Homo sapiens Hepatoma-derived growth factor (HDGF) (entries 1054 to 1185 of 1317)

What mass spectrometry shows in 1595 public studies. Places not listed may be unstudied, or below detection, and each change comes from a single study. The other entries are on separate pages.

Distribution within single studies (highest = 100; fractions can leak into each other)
  SH-SY5Y cells 100, NLF cells 56, NBL-S cells 42
  GIN8 cells 100, GIN28 cells 59, astrocytes 34, GIN31 cells 24
  PANC-1 cells 100, PANC-1 and stellate cell co-culture 96, pancreatic stellate cells 16
  KURAMOCHI cells 100, OVSAHO cells 59, IGROV1 cells 50, A2780 cells 32, down to JHOC-5 cells 23
  fractions of neural stem cells: nucleus 100, whole 42, cytosol 32
  MCF10A cells 100, BT-549 cells 66, MDA-MB-231 cells 46
  fractions of HEK293T cells: microsomes 100, whole 80, SEC61b-positive ER membrane vesicles 36
  fractions of aorta: anion exchange early peak 100, whole extract 5, anion exchange late peak 1
  fractions of MDA-MB-231 cells: large extracellular vesicles 100, small extracellular vesicles 6, blebbisomes 2, motile vesicles 2

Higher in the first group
  gemcitabine (20 nM, 24 h) vs untreated [human A375 melanoma cells]: 1.6-fold (n=3)
  SARS-CoV-2 infection vs mock [primary human brain astrocytes cultured from healthy cortical tissue]: 1.8-fold (n=3)
  HIV-1 and SARS-CoV-2 co-infection vs mock [primary human brain astrocytes cultured from healthy cortical tissue]: 1.7-fold (n=3)
  7 days storage vs immediate processing, citrate tube [large extracellular vesicles isolated from blood plasma of healthy adults]: quantified only in Citrate 7 d (n=3)
  SARS-CoV-2 infection (24 h) vs mock [human Calu-3 cells]: 1.8-fold (n=3)
  day 25 vs day 0 of differentiation [human cerebral organoids derived from stem cells]: 1.4-fold (n=4)
  day 43 vs day 0 of differentiation [human cerebral organoids derived from stem cells]: 1.9-fold (n=4)
  day 70 vs day 0 of differentiation [human cerebral organoids derived from stem cells]: 2-fold (n=4)
  day 120 vs day 0 of differentiation [human cerebral organoids derived from stem cells]: 1.8-fold (n=4)
  Torin vs DMSO [cultured human cells (FamC set)]: 1.4-fold (n=4)
  30 days of differentiation vs undifferentiated stem cells [human neocortex-derived neuroepithelial stem cell cultures]: 2.2-fold (n=3)
  120 days of differentiation vs undifferentiated stem cells [human neocortex-derived neuroepithelial stem cell cultures]: 1.5-fold (n=2)
  embryoid bodies vs iPSCs [embryoid bodies differentiated from human hi12 iPSCs vs human hi12 induced pluripotent stem cells]: 1.7-fold (n=3)
  embryoid body differentiation vs undifferentiated stem cells [embryoid bodies differentiated from human H9 embryonic stem cells vs human H9 embryonic stem cells]: 1.3-fold (n=3)
  embryoid body differentiation vs undifferentiated stem cells [embryoid bodies differentiated from human HS980 embryonic stem cells vs human HS980 embryonic stem cells]: 1.3-fold (n=3)
  invasive carcinoma vs FOXJ1-negative epithelium [laser-microdissected epithelial cells from human fallopian tube lesions and high-grade serous carcinoma]: 1.6-fold (n=6)
  AAV5 triple transfection (72 h) vs mock transfection [human FreeStyle 293-F (HEK293) suspension cells]: 1.6-fold (n=3)
  hypoxia (1% O2, 1 week) vs normoxia (21% O2) [human HEK293 wild-type cells]: 1.9-fold (n=3)
  HNF4A DNA-binding domain deletion vs wild type, at day 9 [hepatic progenitor cells (day 9 of differentiation) derived from human embryonic stem cells]: 1.7-fold (n=4)
  day 7 vs day 0 of differentiation [human imBMEP-A immortalized bone marrow erythroid progenitor cells]: 2.5-fold (n=8)
  day 8 vs day 0 of neuronal differentiation [H9 human embryonic stem cells differentiating into induced neurons by NGN2 induction]: 1.3-fold (n=2)
  day 10 vs day 0 of neuronal differentiation [H9 human embryonic stem cells differentiating into induced neurons by NGN2 induction]: 1.4-fold (n=2)
  day 12 vs day 0 of neuronal differentiation [H9 human embryonic stem cells differentiating into induced neurons by NGN2 induction]: 1.5-fold (n=2)
  JC polyomavirus infection (day 21) vs mock infection [small extracellular vesicles from the supernatant of human iPSC-derived astrocytes]: 2.1-fold (n=4)
  JC polyomavirus infection (day 28) vs mock infection [small extracellular vesicles from the supernatant of human iPSC-derived astrocytes]: 3.1-fold (n=4)
  day 3 vs day 0 of doxycycline-induced NGN3 differentiation [human NGN3-inducible iPSC-derived neurons (NGN3m line) differentiated in culture]: 1.6-fold (n=3)
  basal-out suspension culture vs Matrigel culture, both in differentiation medium for 6 days [human jejunal enteroids derived from adult stem cells]: 2.2-fold (n=4)
  apical-out suspension culture vs Matrigel culture, both in differentiation medium for 6 days [human jejunal enteroids derived from adult stem cells]: 2.5-fold (n=4)
  chronic BRAF-inhibitor resistant vs parental, both DMSO-treated [human K029A melanoma cells]: 1.3-fold (n=3)
  differentiation day 1 (24 h) vs proliferating myoblasts (day -1) [immortalized human KM155C25 skeletal muscle satellite cells]: 1.4-fold (n=3)
  lung adenocarcinoma vs matched adjacent normal lung [surgically resected lung tissue from lung adenocarcinoma patients]: 1.9-fold (n=22)
  wild-type COX4I1 cDNA vs empty vector [mitochondria isolated from COX4I1-knockout human MOLM-13 leukemia cells]: 1.3-fold (n=3)
  differentiation medium vs proliferation medium [immortalized human skeletal muscle cells (7304.1 line) in differentiation medium vs immortalized human skeletal muscle cells (7304.1 line) in proliferation medium]: 1.5-fold (n=3)
  neural progenitor cells vs pluripotent stem cells [neural progenitor cells differentiated from human induced pluripotent stem cells vs human induced pluripotent stem cells]: 2.3-fold (n=6)
  day 21 neural stem cells vs day 0 iPSCs [3D neural stem cell spheroids derived from human SBAD2 iPSCs by neural induction vs human SBAD2 induced pluripotent stem cells]: 2.1-fold (n=5)
  acinar cell carcinoma vs normal [formalin-fixed paraffin-embedded pancreas tissue from people]: 1.5-fold (n=9)
  pancreatoblastoma vs normal [formalin-fixed paraffin-embedded pancreas tissue from people]: 1.5-fold (n=9)
  5 uM brequinar (7 days) vs DMSO [human PaTu-8902 pancreatic cancer cells]: 1.9-fold (n=3)
  5 uM brequinar (24 h) vs DMSO [human PaTu-8988T pancreatic cancer cells]: 1.3-fold (n=3)
  primary ciliary dyskinesia vs cystic fibrosis before therapy [sputum of adults and adolescents]: 2.7-fold (n=29)
  4 days vs 0 min of differentiation [human pluripotent stem cells differentiating into cerebral organoids]: 1.4-fold (n=4)
  8 days vs 0 min of differentiation [human pluripotent stem cells differentiating into cerebral organoids]: 1.5-fold (n=4)
  early-onset Alzheimer's disease vs age-matched cognitively unimpaired younger controls [post-mortem middle temporal lobe grey matter from human donors]: 2.6-fold (n=11)
  CKD stage 5 vs healthy controls [urine of adult people]: 3.8-fold (n=6)
  fibroid vs myometrium [uterine fibroid tissue from women undergoing surgery vs uterine myometrium tissue from women undergoing surgery for uterine fibroids]: 1.3-fold (n=39)
  reconditioning with whole blood vs decellularized [tissue-engineered human veins]: 1.4-fold (n=15)
  TA shRNA knockdown vs no knockdown, both with doxycycline for 9 days [human WaGa Merkel cell carcinoma cells]: 1.7-fold (n=3)

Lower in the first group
  actinomycin D + nutlin-3a vs untreated [human A549 lung carcinoma cells (lysate)]: 1.7-fold (n=3)
  osteogenic induction for 14 days vs growth medium (day 0), control shRNA cells [human ASC/TERT1 adipose-derived mesenchymal stem cells carrying a control shRNA vector]: 1.6-fold (n=3)
  EBV infection (2 days) vs uninfected [primary B cells isolated from human peripheral blood and cultured]: 1.3-fold (n=3)
  EBV infection (4 days) vs uninfected [primary B cells isolated from human peripheral blood and cultured]: 1.7-fold (n=3)
  EBV infection (7 days) vs uninfected [primary B cells isolated from human peripheral blood and cultured]: 1.7-fold (n=3)
  EBV infection (14 days) vs uninfected [primary B cells isolated from human peripheral blood and cultured]: 1.6-fold (n=3)
  EBV infection (28 days) vs uninfected [primary B cells isolated from human peripheral blood and cultured]: 1.7-fold (n=3)
  adipogenic differentiation (14 days) vs undifferentiated [human bone marrow-derived mesenchymal stromal cells expanded in culture]: 4.5-fold (n=5)
  neurons vs neural progenitor cells [cortical neurons differentiated from human induced pluripotent stem cells vs neural progenitor cells differentiated from human induced pluripotent stem cells]: 2-fold (n=6)
  cortical organoids (BrainPhys medium) vs undifferentiated iPSCs [10-week cortical organoids differentiated from human induced pluripotent stem cells vs human induced pluripotent stem cells (UCLiOO017-A-1 line)]: 2.5-fold (n=3)
  STM METTL3 inhibitor vs DMSO [cultured human cells]: 1.4-fold (n=4)
  rosiglitazone vs solvent control [adipocytes differentiated in culture from stromal vascular fraction cells of human subcutaneous adipose tissue]: 1.7-fold (n=7)
  ADAM12S overexpression vs ZsGreen control [human H1688 small cell lung cancer cells stably expressing ZsGreen]: 1.7-fold (n=3)
  V8 protease (24 h) vs vehicle control [culture medium of human HaCaT keratinocytes]: 12-fold (n=5)
  MG132 vs DMSO in complete medium [human HEK293T cells]: 1.6-fold (n=4)
  MG132 vs DMSO in cysteine-free medium [human HEK293T cells]: 2-fold (n=4)
  HCMV infection (72 h) vs mock, in wild-type cells [human HFF-1 foreskin fibroblasts]: 1.8-fold (n=4)
  venetoclax-azacitidine resistant subline vs parental [human HL-60 acute myeloid leukemia cells]: 1.5-fold (n=4)
  50 µM mitragynine (24 h) vs DMSO vehicle [human HT-29 colorectal adenocarcinoma cells]: 1.7-fold (n=5)
  ionizing radiation-induced senescence vs proliferating cells [human hTERT RPE-1 retinal pigment epithelial cells]: 1.5-fold (n=4)
  MERS-CoV infection (24 h) vs mock [human Huh7 hepatoma cells]: 1.3-fold (n=3)
  10 µM DUBTAC A1 (48 h) vs DMSO [human Huh7 cells]: 1.7-fold (n=3)
  Ngn2-induced neurons (18 days) vs hiPSCs [human hiPSC-derived Ngn2-induced neurons vs human hiPSCs]: 2.6-fold (n=2)
  ATG12 knockout vs wild type [day-12 induced neurons derived from human H9 embryonic stem cells]: 1.9-fold (n=3)
  9 days of differentiation vs undifferentiated iPSCs [human iPSC-derived NGN2-induced glial-free excitatory neurons (igNeurons) differentiated from iPSCs]: 1.5-fold (n=3)
  day 40 neurons vs undifferentiated iPSCs [human iPSC-derived NGN2-induced glial-free excitatory neurons (igNeurons) differentiated from iPSCs]: 3.9-fold (n=3)
  day 14 of neuronal induction vs undifferentiated iPSCs [human iPSC-derived cells carrying doxycycline-inducible NGN2, cultured feeder-free]: 1.6-fold (n=3)
  iPSC 201B7 vs parental dermal fibroblasts [human induced pluripotent stem cells 201B7 vs human dermal fibroblasts HDF1388 in culture]: 6.5-fold (n=3)
  passage 0 vs day 17 of differentiation [human induced pluripotent stem cells differentiated into keratinocytes in culture]: 1.5-fold (n=5)
  day 21 of neuronal differentiation vs undifferentiated iPSCs [human KOLF2.1J iPSCs differentiated into neurons in culture]: 1.6-fold (n=5)
  day 5 vs day 0 of doxycycline-induced NGN3 differentiation [human NGN3-inducible iPSC-derived neurons (NGN3m line) differentiated in culture]: 1.7-fold (n=3)
  day 5 vs day 3 of doxycycline-induced NGN3 differentiation [human NGN3-inducible iPSC-derived neurons (NGN3m line) differentiated in culture]: 2.7-fold (n=3)
  day 11 of differentiation vs day 0 iPSCs [human Ff-I01 iPSCs differentiated into hepatocyte-like cells in 2D culture]: 1.4-fold (n=3)
  day 13 of differentiation vs day 0 iPSCs [human Ff-I01 iPSCs differentiated into hepatocyte-like cells in 2D culture]: 2.1-fold (n=3)
  day 17 of differentiation vs day 0 iPSCs [human Ff-I01 iPSCs differentiated into hepatocyte-like cells in 2D culture]: 4.7-fold (n=2)
  day 21 of differentiation vs day 0 iPSCs [human Ff-I01 iPSCs differentiated into hepatocyte-like cells in 2D culture]: 2.3-fold (n=3)
  ATP6V1E1 knockdown vs non-targeting control [lysosomes isolated by Lyso-IP from human K562 CRISPRi cells (total lysosomal extract)]: 2.3-fold (n=3)
  imatinib-resistant ImR vs parental K562, both drug-free [human K562 chronic myeloid leukemia cells and their imatinib-resistant derivative ImR]: 1.3-fold (n=4)
  chromophobe renal cell carcinoma tumour vs adjacent healthy kidney tissue [adjacent non-tumour kidney tissue from patients with chromophobe renal cell carcinoma]: 3.1-fold (n=10)
  LNCaP prostate cancer cells vs benign RWPE-1 cells, both in MEM [human LNCaP prostate cancer cells vs human RWPE-1 benign prostate epithelial cells]: 1.5-fold (n=3)
  fibrotic uninvolved airways vs non-fibrotic control airways [airway cells laser-microdissected from human lung tissue sections]: 3.4-fold (n=6)
  fibrotic honeycomb airways vs non-fibrotic control airways [airway cells laser-microdissected from human lung tissue sections]: 3.3-fold (n=6)
  palbociclib (7 days) vs DMSO, in serum-containing medium [human MDA-MB-231 breast cancer cells]: 1.4-fold (n=2)
  MDA-MB-231 triple-negative breast cancer cells vs non-tumorigenic MCF-10A cells [human MDA-MB-231 breast cancer cells vs human MCF-10A breast epithelial cells]: 2.2-fold (n=9)
  CPYPP (10 µM, 24 h) vs untreated [human MDA-MB-435 cells]: 2.8-fold (n=2)
  SORT1 overexpression vs empty vector [albumin-depleted conditioned medium from human MHCC97L hepatocellular carcinoma cells]: 1.6-fold (n=3)
  PC3 prostate cancer cells vs benign RWPE-1 cells, both in MEM [human PC3 prostate cancer cells vs human RWPE-1 benign prostate epithelial cells]: 2.7-fold (n=3)
  day 18 vs day 0 of neuronal induction, 2D culture [human ReNcell neural stem cells differentiated into neurons]: 1.4-fold (n=2)
  day 8 vs day 0 of neuronal induction, 3D culture [human ReNcell neural stem cells differentiated into neurons]: 1.6-fold (n=2)
  day 18 vs day 0 of neuronal induction, 3D culture [human ReNcell neural stem cells differentiated into neurons]: 2.2-fold (n=2)
  palbociclib alone (enlarged) vs palbociclib plus Torin1 for 6 days [human RPE1 cells arrested in G1 with palbociclib]: 1.6-fold (n=3)
  enlarged cells vs contact-inhibited cells, both in palbociclib for 6 days [human RPE1 cells arrested in G1 with palbociclib]: 1.8-fold (n=3)
  retinoic acid in 10% FBS for 6 days vs undifferentiated [human SH-SY5Y neuroblastoma cells]: 1.7-fold (n=3)
  2 days after wounding vs 1 day after wounding [full-thickness skin biopsies from leg wounds of healthy older adults]: 2.1-fold (n=14)
  7 days after wounding vs 1 day after wounding [full-thickness skin biopsies from leg wounds of healthy older adults]: 2-fold (n=14)
  MZ1-resistant vs parental [human SUM159 breast cancer cells]: 1.8-fold (n=4)
  day 60 vs day 40 [intact dorsal forebrain-enriched telencephalic organoids grown from human H9 embryonic stem cells]: 1.4-fold (n=3)

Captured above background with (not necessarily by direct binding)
  XIST RNA FISH+ labeling vs control [streptavidin pull-downs of biotinylated proteins from fixed human cultured cells]: 2.2-fold (n=3)
  IQGAP3 promoter region 1 DNA pull-down vs control pull-down [biotinylated DNA pull-downs from nuclear extracts of human glioblastoma stem cells]: 7-fold (n=2)
  IQGAP3 promoter region 2 DNA pull-down vs control pull-down [biotinylated DNA pull-downs from nuclear extracts of human glioblastoma stem cells]: 6.2-fold (n=2)
  RBM42-APEX2 pull-down vs parental control without APEX2, untreated [streptavidin pull-downs of biotinylated nuclear proteins from human HCT116 cells]: quantified only in RBM42-APEX2 untreated (n=3)
  RBM42-APEX2 pull-down vs parental control without APEX2, both etoposide-treated [streptavidin pull-downs of biotinylated nuclear proteins from human HCT116 cells]: quantified only in RBM42-APEX2 etoposide (n=3)
  EdU-biotin nascent DNA pull-down vs no biotin-azide control [nascent DNA iPOND pull-downs from human HCT116 cells]: quantified only in untreated (n=3)
  INTS13 C-terminal deletion pull-down vs GFP control, heat stress [tandem affinity purifications from human HEK Flp-In cells]: quantified only in INTS13 heat (n=4)
  EHMT2-BirA*Flag pull-down vs BirA*Flag alone [streptavidin pull-downs from human HEK293 cells]: 3.7-fold (n=3)
  BmTyr with Cu labeling vs untransfected [human HEK293T cells, nucleus proximity-labeling samples]: quantified only in BmTyr Cu (n=3)
  nucleosome pull-down vs empty beads [streptavidin-bead pull-downs from human HEK293T cell lysate]: quantified only in nucleosome (n=3)
  chromatosome (unmodified H1.2) pull-down vs empty beads [streptavidin-bead pull-downs from human HEK293T cell lysate]: quantified only in chromatosome unmodified (n=3)
  Af1521 beads vs empty beads, with macrodomain 1 mutant PARP14 expressed [Af1521 macrodomain pull-downs from human HEK293T cells expressing YFP-PARP14 vs empty control-bead pull-downs from human HEK293T cells expressing YFP-PARP14]: 2.1-fold (n=5, technical repeats)
  APEX2-lamin A fusion vs free APEX2 [streptavidin pull-downs of biotinylated proteins from live human HEK293T cells expressing APEX2 constructs]: 2.3-fold (n=4)
  SunTag-lamin A vs untagged lamin A [streptavidin pull-downs from paraformaldehyde-fixed human HEK293T cells expressing lamin A, labelled in trans with scFv-APEX2]: 2.3-fold (n=3)
  ERα-Flag BAR without doxycycline vs with doxycycline (ERα-Flag silenced) [anti-Flag BAR pull-downs from human MCF7-Tet-Off cells with inducible ERα-Flag]: 5.1-fold (n=3)
  ERα BAR vs no-primary-antibody control [BAR pull-downs from human MCF7 cells]: 2.2-fold (n=3)
  ERα pull-down vs IgG, both dTRIM24-treated [RIME pull-downs from human MCF-7 cells]: quantified only in ER dTRIM24 (n=4)
  anti-ER pull-down vs rabbit IgG, both DMSO-treated [RIME pull-downs from human MCF7 cells]: 2.5-fold (n=4)
  IRF9-TurboID vs TurboID-GFP, both with IFN-α2 for 20 min [streptavidin pull-downs of biotinylated proteins from human MRC-5/hTERT lung fibroblasts expressing TurboID fusions]: 5.1-fold (n=3)